## HSD17B10, Hydroxysteroid 17-beta dehydrogenase 10 in Canis lupus

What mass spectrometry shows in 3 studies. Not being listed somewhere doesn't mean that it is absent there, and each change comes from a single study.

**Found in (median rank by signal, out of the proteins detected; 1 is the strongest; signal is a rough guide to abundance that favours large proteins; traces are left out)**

• mammary tumor | #350 of 2000 (1 study)
• endothelial colony-forming cells | #1200 of 7200 (1 study)

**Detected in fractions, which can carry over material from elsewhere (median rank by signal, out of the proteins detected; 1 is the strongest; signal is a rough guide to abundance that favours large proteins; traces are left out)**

• jejunum, mucus | #910 of 3500 (1 study)
• duodenum, mucus | #930 of 3300 (1 study)
• distal colon, mucus | #990 of 3600 (1 study)